Proteins in peripheral blood mononuclear cells from healthy people (1 to 329 of 5935)

Peripheral blood mononuclear cells, the lymphocytes and monocytes left after density separation of blood, were collected from healthy individuals. They served as controls in a study of Kabuki syndrome, a neurodevelopmental disorder most often caused by loss-of-function mutations in KMT2D, a lysine methyltransferase that methylates histones and so shapes chromatin and gene expression. The cells were lysed whole and their proteins quantified by isobaric tagging.

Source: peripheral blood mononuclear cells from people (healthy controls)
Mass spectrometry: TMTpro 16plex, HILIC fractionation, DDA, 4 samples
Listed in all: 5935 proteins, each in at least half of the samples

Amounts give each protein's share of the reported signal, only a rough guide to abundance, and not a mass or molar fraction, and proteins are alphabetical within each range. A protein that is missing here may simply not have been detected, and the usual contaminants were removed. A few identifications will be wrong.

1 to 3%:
gene	accession	protein_name
FLNA	P21333	Filamin-A
MYH9	P35579	Myosin-9

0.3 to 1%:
gene	accession	protein_name
ACTG1	I3L4N8	Actin gamma 1
AHNAK	Q09666	Neuroblast differentiation-associated protein AHNAK
ENO1	P06733	Alpha-enolase
H1-4	P10412	Histone H1.4
H3C15/H3C1/H3-4/…	Q71DI3	Histone H3.2
H4C1	P62805	Histone H4
HSP90AB1	P08238	Heat shock protein HSP 90-beta
IQGAP1	P46940	Ras GTPase-activating-like protein IQGAP1
MSN	P26038	Moesin
PKM	P14618	Pyruvate kinase PKM
PLEC	Q15149	Plectin
SPTAN1	Q13813	Spectrin alpha chain, non-erythrocytic 1
TLN1	Q9Y490	Talin-1
VIM	P08670	Vimentin

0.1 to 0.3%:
gene	accession	description
ACO2	Q99798	Aconitate hydratase, mitochondrial
ACTN1	P12814	Alpha-actinin-1
ACTN4	O43707	Alpha-actinin-4
ALDOA	P04075	Fructose-bisphosphate aldolase A
ANXA1	P04083	Annexin A1
ANXA2/ANXA2P2	P07355	Annexin A2
ANXA5	P08758	Annexin A5
ANXA6	P08133	Annexin A6
ARHGDIB	P52566	Rho GDP-dissociation inhibitor 2
ARPC2	O15144	Actin-related protein 2/3 complex subunit 2
ATP5F1A	P25705	ATP synthase F(1) complex subunit alpha, mitochondrial
ATP5F1B	P06576	ATP synthase F(1) complex subunit beta, mitochondrial
CALR	P27797	Calreticulin
CANX	P27824	Calnexin
CAP1	Q01518	Adenylyl cyclase-associated protein 1
CAST	P20810	Calpastatin
CAT	P04040	Catalase
CFL1	P23528	Cofilin-1
CLTC	Q00610	Clathrin heavy chain 1
COPA	P53621	Coatomer subunit alpha
CORO1A	P31146	Coronin-1A
DHX9	Q08211	ATP-dependent RNA helicase A
DIAPH1	O60610	Protein diaphanous homolog 1
DYNC1H1	Q14204	Cytoplasmic dynein 1 heavy chain 1
EEF1A1P5/EEF1A1	Q5VTE0	Putative elongation factor 1-alpha-like 3
EEF2	P13639	Elongation factor 2
EIF4A1	P60842	Eukaryotic initiation factor 4A-I
EZR	P15311	Ezrin
FERMT3	Q86UX7	Fermitin family homolog 3
FLNB	O75369	Filamin-B
GAPDH	P04406	Glyceraldehyde-3-phosphate dehydrogenase
GSN	P06396	Gelsolin
H1-5	P16401	Histone H1.5
H2AC25/H2AC7/H2AC4	Q7L7L0	Histone H2A type 3
H2BC11/H2BC21/H2BC3	P06899	Histone H2B type 1-J
H2BC4/H2BC12/H2BC14/…	P62807	Histone H2B type 1-C/E/F/G/I
HADHA	P40939	Trifunctional enzyme subunit alpha, mitochondrial
HK1	P19367	Hexokinase-1
HNRNPA2B1	P22626	Heterogeneous nuclear ribonucleoproteins A2/B1
HNRNPC	P07910	Heterogeneous nuclear ribonucleoproteins C1/C2
HNRNPK	P61978	Heterogeneous nuclear ribonucleoprotein K
HNRNPU	Q00839	Heterogeneous nuclear ribonucleoprotein U
HSP90B1	P14625	Endoplasmin
HSPA5	P11021	Endoplasmic reticulum chaperone BiP
HSPA8	P11142	Heat shock cognate 71 kDa protein
IMMT	Q16891	MICOS complex subunit MIC60
IQGAP2	Q13576	Ras GTPase-activating-like protein IQGAP2
ITGA2B	P08514	Integrin alpha-IIb
LCP1	P13796	Plastin-2
LDHA	P00338	L-lactate dehydrogenase A chain
LGALS1	P09382	Galectin-1
LMNB1	P20700	Lamin-B1
LMNB2	Q03252	Lamin-B2
LTF	P02788	Lactotransferrin
MACF1	H3BQK9	Microtubule actin crosslinking factor 1
MACROH2A1	O75367	Core histone macro-H2A.1
MNDA	P41218	Myeloid cell nuclear differentiation antigen
MVP	Q14764	Major vault protein
NCL	P19338	Nucleolin
NNT	Q13423	NAD(P) transhydrogenase, mitochondrial
NUMA1	Q14980	Nuclear mitotic apparatus protein 1
P4HB	P07237	Protein disulfide-isomerase
PARP1	P09874	Poly [ADP-ribose] polymerase 1
PDCD6IP	Q8WUM4	Programmed cell death 6-interacting protein
PDIA3	P30101	Protein disulfide-isomerase A3
PDIA4	P13667	Protein disulfide-isomerase A4
PGD	P52209	6-phosphogluconate dehydrogenase, decarboxylating
PGK1	P00558	Phosphoglycerate kinase 1
PGM2	Q96G03	Phosphopentomutase
PPIA	P62937	Peptidyl-prolyl cis-trans isomerase A
PRKDC	P78527	DNA-dependent protein kinase catalytic subunit
PRPF8	Q6P2Q9	Pre-mRNA-processing-splicing factor 8
PSME1	Q06323	Proteasome activator complex subunit 1
PTPN6	P29350	Tyrosine-protein phosphatase non-receptor type 6
PTPRC	P08575	Receptor-type tyrosine-protein phosphatase C
RANBP2	P49792	E3 SUMO-protein ligase RanBP2
RNF213	Q63HN8	E3 ubiquitin-protein ligase RNF213
RPN1	P04843	Dolichyl-diphosphooligosaccharide--protein glycosyltransferase subunit 1
RRBP1	Q9P2E9	Ribosome-binding protein 1
S100A9	P06702	Protein S100-A9
SAMHD1	Q9Y3Z3	Deoxynucleoside triphosphate triphosphohydrolase SAMHD1
SERPINB1	P30740	Leukocyte elastase inhibitor
SET	Q01105	Protein SET
SMC1A	Q14683	Structural maintenance of chromosomes protein 1A
SMC3	Q9UQE7	Structural maintenance of chromosomes protein 3
SND1	Q7KZF4	Staphylococcal nuclease domain-containing protein 1
SNRNP200	O75643	U5 small nuclear ribonucleoprotein 200 kDa helicase
SPTBN1	Q01082	Spectrin beta chain, non-erythrocytic 1
STK10	O94804	Serine/threonine-protein kinase 10
SYNCRIP	O60506	Heterogeneous nuclear ribonucleoprotein Q
SYNE2	Q8WXH0	Nesprin-2
TALDO1	P37837	Transaldolase
THRAP3	Q9Y2W1	Thyroid hormone receptor-associated protein 3
TKT	P29401	Transketolase
TPM3	P06753	Tropomyosin alpha-3 chain
TPR	P12270	Nucleoprotein TPR
TUBA1B/TUBA1A	P68363	Tubulin alpha-1B chain
TUBB	P07437	Tubulin beta chain
UBA1	P22314	Ubiquitin-like modifier-activating enzyme 1
VCL	P18206	Vinculin
VCP	P55072	Transitional endoplasmic reticulum ATPase
VPS13C	Q709C8	Intermembrane lipid transfer protein VPS13C
WDR1	O75083	WD repeat-containing protein 1
XRCC5	P13010	X-ray repair cross-complementing protein 5
XRCC6	P12956	X-ray repair cross-complementing protein 6

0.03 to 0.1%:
gene	accession	protein_name
ACIN1	Q9UKV3	Apoptotic chromatin condensation inducer in the nucleus
ACLY	P53396	ATP-citrate synthase
ACTR3	P61158	Actin-related protein 3
AHCY	P23526	Adenosylhomocysteinase
AIF1	P55008	Allograft inflammatory factor 1
AKAP13	Q12802	A-kinase anchor protein 13
ALDH2	P05091	Aldehyde dehydrogenase, mitochondrial
ANP32A	P39687	Acidic leucine-rich nuclear phosphoprotein 32 family member A
ANXA11	P50995	Annexin A11
ANXA4	P09525	Annexin A4
AP1B1	Q10567	AP-1 complex subunit beta-1
AP2A1	O95782	AP-2 complex subunit alpha-1
APOBR	Q0VD83	Apolipoprotein B receptor
ARHGAP45	Q92619	Rho GTPase-activating protein 45
ARHGDIA	P52565	Rho GDP-dissociation inhibitor 1
ARHGEF1	Q92888	Rho guanine nucleotide exchange factor 1
ARPC1B	C9K057	Actin related protein 2/3 complex subunit 1B
ARPC5	O15511	Actin-related protein 2/3 complex subunit 5
ATP1A1	P05023	Sodium/potassium-transporting ATPase subunit alpha-1
ATP2A3	Q93084	Sarcoplasmic/endoplasmic reticulum calcium ATPase 3
ATP6V1E1	P36543	V-type proton ATPase subunit E 1
BIN2	Q9UBW5	Bridging integrator 2
CALD1	Q05682	Caldesmon
CALM3/CALM2/CALM1	P0DP25	Calmodulin-3
CAND1	Q86VP6	Cullin-associated NEDD8-dissociated protein 1
CAPN1	P07384	Calpain-1 catalytic subunit
CAPZB	P47756	F-actin-capping protein subunit beta
CCAR2	Q8N163	Cell cycle and apoptosis regulator protein 2
CCT3	P49368	T-complex protein 1 subunit gamma
CCT5	P48643	T-complex protein 1 subunit epsilon
CCT8	P50990	T-complex protein 1 subunit theta
CDC42	P60953	Cell division control protein 42 homolog
CES1	P23141	Liver carboxylesterase 1
CKAP4	Q07065	Cytoskeleton-associated protein 4
CKAP5	Q14008	Cytoskeleton-associated protein 5
CLIC1	O00299	Chloride intracellular channel protein 1
CNDP2	Q96KP4	Cytosolic non-specific dipeptidase
COPB1	P53618	Coatomer subunit beta
COPB2	P35606	Coatomer subunit beta'
CORO1C	Q9ULV4	Coronin-1C
COTL1	Q14019	Coactosin-like protein
CYRIB	Q9NUQ9	CYFIP-related Rac1 interactor B
DDB1	Q16531	DNA damage-binding protein 1
DDX46	Q7L014	Probable ATP-dependent RNA helicase DDX46
DDX5	P17844	Probable ATP-dependent RNA helicase DDX5
DNM2	P50570	Dynamin-2
DOCK10	Q96BY6	Dedicator of cytokinesis protein 10
DOCK11	Q5JSL3	Dedicator of cytokinesis protein 11
DOCK2	Q92608	Dedicator of cytokinesis protein 2
DOCK8	Q8NF50	Dedicator of cytokinesis protein 8
DPYD	Q12882	Dihydropyrimidine dehydrogenase [NADP(+)]
EEA1	Q15075	Early endosome antigen 1
EEF1G	P26641	Elongation factor 1-gamma
EFHD2	Q96C19	EF-hand domain-containing protein D2
EFTUD2	Q15029	116 kDa U5 small nuclear ribonucleoprotein component
EHD1	Q9H4M9	EH domain-containing protein 1
EIF3A	Q14152	Eukaryotic translation initiation factor 3 subunit A
EIF3L	Q9Y262	Eukaryotic translation initiation factor 3 subunit L
EIF4A3	P38919	Eukaryotic initiation factor 4A-III
EIF4G1	Q04637	Eukaryotic translation initiation factor 4 gamma 1
EPRS1	P07814	Bifunctional glutamate/proline--tRNA ligase
ERAP1	Q9NZ08	Endoplasmic reticulum aminopeptidase 1
ERAP2	Q6P179	Endoplasmic reticulum aminopeptidase 2
ERP29	P30040	Endoplasmic reticulum resident protein 29
ESYT1	Q9BSJ8	Extended synaptotagmin-1
F13A1	P00488	Coagulation factor XIII A chain
FGA	P02671	Fibrinogen alpha chain
FGB	P02675	Fibrinogen beta chain
FGG	P02679	Fibrinogen gamma chain
FLII	Q13045	Protein flightless-1 homolog
FMNL1	O95466	Formin-like protein 1
FN1	P02751	Fibronectin
FYB1	O15117	FYN-binding protein 1
G6PD	P11413	Glucose-6-phosphate 1-dehydrogenase
GANAB	Q14697	Neutral alpha-glucosidase AB
GCN1	Q92616	Stalled ribosome sensor GCN1
GDI2	P50395	Rab GDP dissociation inhibitor beta
GIMAP4	Q9NUV9	GTPase IMAP family member 4
GLUD1/GLUD2	P00367	Glutamate dehydrogenase 1, mitochondrial
GPI	P06744	Glucose-6-phosphate isomerase
GSTO1	P78417	Glutathione S-transferase omega-1
GSTP1	P09211	Glutathione S-transferase P
H1-3	P16402	Histone H1.3
HCLS1	P14317	Hematopoietic lineage cell-specific protein
HDGF	P51858	Hepatoma-derived growth factor
HLA-A	P04439	HLA class I histocompatibility antigen, A alpha chain
HMGB1/HMGB1P1	P09429	High mobility group protein B1
HMGN4	O00479	High mobility group nucleosome-binding domain-containing protein 4
HNRNPA1/HNRNPA1L2	P09651	Heterogeneous nuclear ribonucleoprotein A1
HNRNPA3	P51991	Heterogeneous nuclear ribonucleoprotein A3
HNRNPM	P52272	Heterogeneous nuclear ribonucleoprotein M
HNRNPUL2	Q1KMD3	Heterogeneous nuclear ribonucleoprotein U-like protein 2
HP1BP3	Q5SSJ5	Heterochromatin protein 1-binding protein 3
HSP90AA1	P07900	Heat shock protein HSP 90-alpha
HSPA1B/HSPA1A	P0DMV9	Heat shock 70 kDa protein 1B
HSPA4	P34932	Heat shock 70 kDa protein 4
HSPA9	P38646	Stress-70 protein, mitochondrial
HSPD1	P10809	60 kDa heat shock protein, mitochondrial
HYOU1	Q9Y4L1	Hypoxia up-regulated protein 1
IL16	Q14005	Pro-interleukin-16
ILF2	Q12905	Interleukin enhancer-binding factor 2
ILF3	Q12906	Interleukin enhancer-binding factor 3
INPP5D	Q92835	Phosphatidylinositol 3,4,5-trisphosphate 5-phosphatase 1
ITGAL	P20701	Integrin alpha-L
ITGAM	P11215	Integrin alpha-M
ITGB2	P05107	Integrin beta-2
ITGB3	P05106	Integrin beta-3
KHSRP	Q92945	Far upstream element-binding protein 2
KTN1	Q86UP2	Kinectin
LAP3	P28838	Cytosol aminopeptidase
LASP1	Q14847	LIM and SH3 domain protein 1
LRPPRC	P42704	Leucine-rich PPR motif-containing protein, mitochondrial
LRRFIP1	Q32MZ4	Leucine-rich repeat flightless-interacting protein 1
LSP1	P33241	Lymphocyte-specific protein 1
LTA4H	P09960	Leukotriene A-4 hydrolase
MARS1	P56192	Methionine--tRNA ligase, cytoplasmic
MATR3	P43243	Matrin-3
MDH2	P40926	Malate dehydrogenase, mitochondrial
MECP2	P51608	Methyl-CpG-binding protein 2
MMRN1	Q13201	Multimerin-1
MTDH	Q86UE4	Protein LYRIC
MTHFD1	P11586	C-1-tetrahydrofolate synthase, cytoplasmic
MYO18A	Q92614	Unconventional myosin-XVIIIa
MYO1F	O00160	Unconventional myosin-If
MYO1G	B0I1T2	Unconventional myosin-Ig
NME2/NME1	P22392	Nucleoside diphosphate kinase B
NSF	P46459	Vesicle-fusing ATPase
NUP210	Q8TEM1	Nuclear pore membrane glycoprotein 210
PAK2	Q13177	Serine/threonine-protein kinase PAK 2
PDIA6	Q15084	Protein disulfide-isomerase A6
PDS5B	Q9NTI5	Sister chromatid cohesion protein PDS5 homolog B
PEBP1	P30086	Phosphatidylethanolamine-binding protein 1
PHB1	P35232	Prohibitin 1
PHB2	Q99623	Prohibitin-2
PPP1R12A	O14974	Protein phosphatase 1 regulatory subunit 12A
PRDX1	Q06830	Peroxiredoxin-1
PRDX6	P30041	Peroxiredoxin-6
PSIP1	O75475	PC4 and SFRS1-interacting protein
PSMD1	Q99460	26S proteasome non-ATPase regulatory subunit 1
PYGL	P06737	Glycogen phosphorylase, liver form
RAB1A	P62820	Ras-related protein Rab-1A
RAB7A	P51149	Ras-related protein Rab-7a
RAC2	P15153	Ras-related C3 botulinum toxin substrate 2
RAD50	Q92878	DNA repair protein RAD50
RAN	P62826	GTP-binding nuclear protein Ran
RBMX	P38159	RNA-binding motif protein, X chromosome
RECQL	P46063	ATP-dependent DNA helicase Q1
ROCK1	Q13464	Rho-associated protein kinase 1
RPA1	P27694	Replication protein A 70 kDa DNA-binding subunit
RPL3	P39023	Large ribosomal subunit protein uL3
RPL6	Q02878	Large ribosomal subunit protein eL6
RPL7	P18124	Large ribosomal subunit protein uL30
RPL7A	P62424	Large ribosomal subunit protein eL8
RPN2	P04844	Dolichyl-diphosphooligosaccharide--protein glycosyltransferase subunit 2
RPS3	P23396	Small ribosomal subunit protein uS3
RPS6KA3	P51812	Ribosomal protein S6 kinase alpha-3
RPS9	P46781	Small ribosomal subunit protein uS4
RPSA/RPSA2	P08865	Small ribosomal subunit protein uS2
S100A4	P26447	Protein S100-A4
S100A8	P05109	Protein S100-A8
SAFB	Q15424	Scaffold attachment factor B1
SEC31A	O94979	Protein transport protein Sec31A
SEPTIN7	Q16181	Septin-7
SEPTIN9	Q9UHD8	Septin-9
SERBP1	Q8NC51	SERPINE1 mRNA-binding protein 1
SERPINA1	P01009	Alpha-1-antitrypsin
SF3A1	Q15459	Splicing factor 3A subunit 1
SF3B1	O75533	Splicing factor 3B subunit 1
SF3B3	Q15393	Splicing factor 3B subunit 3
SFPQ	P23246	Splicing factor, proline- and glutamine-rich
SH3BGRL	O75368	Adapter SH3BGRL
SH3BP1	Q9Y3L3	SH3 domain-binding protein 1
SH3KBP1	Q96B97	SH3 domain-containing kinase-binding protein 1
SLC25A5	P05141	ADP/ATP translocase 2
SMARCA5	O60264	SWI/SNF-related matrix-associated actin-dependent regulator of chromatin subfamily A member 5
SMCHD1	A6NHR9	Structural maintenance of chromosomes flexible hinge domain-containing protein 1
SQOR	Q9Y6N5	Sulfide:quinone oxidoreductase, mitochondrial
SRSF1	Q07955	Serine/arginine-rich splicing factor 1
SSB	P05455	Lupus La protein
STAT5A	P42229	Signal transducer and activator of transcription 5A
STIP1	P31948	Stress-induced-phosphoprotein 1
STK4	Q13043	Serine/threonine-protein kinase 4
SUCLG2	Q96I99	Succinate--CoA ligase [GDP-forming] subunit beta, mitochondrial
SUPT16H	Q9Y5B9	FACT complex subunit SPT16
TAGLN2	P37802	Transgelin-2
TCOF1	Q13428	Treacle protein
TMOD3	Q9NYL9	Tropomodulin-3
TOP1	P11387	DNA topoisomerase 1
TOP2B	Q02880	DNA topoisomerase 2-beta
TPI1	P60174	Triosephosphate isomerase
TPM4	A0A2R8Y5V9	Tropomyosin 4
TPP2	P29144	Tripeptidyl-peptidase 2
TRIM28	Q13263	Transcription intermediary factor 1-beta
TUFM	P49411	Elongation factor Tu, mitochondrial
UBC	P0CG48	Polyubiquitin-C
UBR4	Q5T4S7	E3 ubiquitin-protein ligase UBR4
UBTF	P17480	Nucleolar transcription factor 1
UFL1	O94874	E3 UFM1-protein ligase 1
UGGT1	Q9NYU2	UDP-glucose:glycoprotein glucosyltransferase 1
USP5	P45974	Ubiquitin carboxyl-terminal hydrolase 5
USP7	Q93009	Ubiquitin carboxyl-terminal hydrolase 7
VDAC1	P21796	Non-selective voltage-gated ion channel VDAC1
VPS35	Q96QK1	Vacuolar protein sorting-associated protein 35
VPS4B	O75351	Vacuolar protein sorting-associated protein 4B
YARS1	P54577	Tyrosine--tRNA ligase, cytoplasmic
YWHAE	P62258	14-3-3 protein epsilon
YWHAZ	P63104	14-3-3 protein zeta/delta
ZYX	Q15942	Zyxin

The most abundant proteins are cytoskeletal and adhesion proteins (filamin-A, non-muscle myosin-9, talin-1, plectin, vinculin) along with histones and glycolytic enzymes. Leukocyte proteins such as coronin-1A and L-plastin rank highly.